**Escherichia coli hns (DNA-binding protein H-NS) [P0ACF8]**

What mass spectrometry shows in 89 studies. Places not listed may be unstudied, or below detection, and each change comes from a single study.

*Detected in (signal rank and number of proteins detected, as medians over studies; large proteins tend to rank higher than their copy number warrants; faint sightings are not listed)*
biofilm | #26 of 2100 (2 studies, 11 to 41)
cultured cells (Escherichia coli with Escherichia virus T7) | #50 of 2700 (1 study)
adhered cells | #35 of 1000 (1 study)
cultured cells | #69 of 1600 (69 studies, middle half 37 to 100)
cultured cells (Escherichia coli with Escherichia phage hildybeyeler) | #89 of 2400 (1 study)
cultured cells (Escherichia coli with Eggerthella lenta) | #81 of 1300 (1 study)
cultured cells (Escherichia coli with Piromyces finnis) | #91 of 1600 (1 study)
SNU-C5 cells (Homo sapiens with Escherichia coli) | #3400 of 9100 (1 study)

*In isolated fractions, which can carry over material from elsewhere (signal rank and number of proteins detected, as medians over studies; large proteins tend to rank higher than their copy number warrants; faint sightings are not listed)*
colony biofilm, outer membrane and extracellular matrix | #17 of 610 (1 study)
cultured cells, Tris-soluble fraction | #28 of 830 (1 study)
cultured cells, cell surface | #27 of 700 (1 study)
cultured cells, insoluble fraction | #67 of 1900 (3 studies, 34 to 110)
cultured cells, protein aggregates | #94 of 2400 (1 study)
cultured cells, extracellular vesicles | #60 of 750 (1 study)
cultured cells, soluble fraction | #130 of 2100 (1 study)
cultured cells, ribosomes | #76 of 460 (2 studies, 74 to 77)
cultured cells, biomineralized gold nanoparticles | #57 of 230 (1 study)
culture medium (Escherichia phage lambda with Escherichia coli) | #150 of 1500 (1 study)
cultured cells, OOPS interphase | #160 of 1100 (1 study)
cultured cells, soluble high molecular weight fraction | #260 of 1800 (1 study)
cultured cells, membrane vesicles, gradient fraction 2 | #220 of 760 (1 study)
cultured cells, 20S particles | #290 of 1100 (1 study)
cultured cells, inclusion bodies | #300 of 1100 (1 study)
cultured cells, membranes | #330 of 1300 (1 study)
cultured cells, membrane vesicles, gradient fraction 11 | #480 of 1900 (1 study)

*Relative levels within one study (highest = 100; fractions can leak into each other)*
fractions of cultured cells: membrane vesicles, gradient fraction 2 100, membrane vesicles, gradient fraction 11 88, membrane vesicles, gradient fraction 3 64, membranes 55, down to membrane vesicles, gradient fraction 5 39
fractions of cultured cells: Tris-soluble fraction 100, Tris/SDS-soluble fraction 6, Tris/Triton X-100-soluble fraction 4

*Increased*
Escherichia coli K-12 cells | norvaline added vs no addition, editing-deficient IleRS | 1.5-fold (n=4)
Escherichia coli K-12 DH5α cells grown in M9LB medium | early stationary phase vs exponential phase | 1.3-fold (n=3)
engineered formatotrophic Escherichia coli K4 strains carrying the mevalonate pathway plasmid | evolved K4Me1 vs K4e parental strain, during mevalonate production | 1.6-fold (n=4)
human SNU-C5 colorectal cancer cells | EPEC-0 infection (2 h) vs uninfected | 19-fold (n=2)
human SNU-C5 colorectal cancer cells | EPEC-1 infection (2 h) vs uninfected | 97-fold (n=2)
human SNU-C5 colorectal cancer cells | EPEC-2 infection (2 h) vs uninfected | 78-fold (n=2)
human SNU-C5 colorectal cancer cells | EPEC-1 TirAA infection (2 h) vs uninfected | 120-fold (n=2)

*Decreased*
engineered fermentation-deficient Escherichia coli CM15 strain expressing the rBOX fatty-alcohol pathway, grown on glucose in M9 medium | evolved clones after 18 rounds of adaptive evolution vs starting unevolved strain | 2.4-fold (n=3)
Escherichia coli BW25113 cells grown in Mueller Hinton broth, exponential phase | tolC ybjP double deletion vs wild type, exponential phase | 1.5-fold (n=3)

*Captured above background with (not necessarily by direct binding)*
anti-FLAG pull-downs from Escherichia coli K12 lysate with TEV elution | RpoB-SPA pull-down vs untagged K12 mock pull-down | 12-fold (n=3, technical repeats)
pull-downs from Escherichia coli MG1655 lysate with immobilized DXPS-ABP 1 adducts | DXPS-ABP 1 adduct pull-down vs biotin control | 3.5-fold (n=3, technical repeats)

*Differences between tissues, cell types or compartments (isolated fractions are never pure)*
Escherichia coli K-12 MG1655 cells grown in LB to early stationary phase | Tris/Triton X-100-soluble fraction vs Tris-soluble fraction | 18-fold lower (n=3)
Escherichia coli K-12 MG1655 cells grown in LB to early stationary phase | Tris/SDS-soluble fraction vs Tris-soluble fraction | 15-fold lower (n=3)